**mrp20, Large ribosomal subunit protein uL23m in Neurospora crassa**

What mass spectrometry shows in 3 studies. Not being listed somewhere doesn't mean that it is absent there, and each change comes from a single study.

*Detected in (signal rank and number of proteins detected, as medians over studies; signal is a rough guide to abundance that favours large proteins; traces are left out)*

cultured cells; #1200 of 3200 (2 studies, 910 to 1500)
mycelium; #1500 of 3600 (1 study)
conidia; #1700 of 3600 (1 study)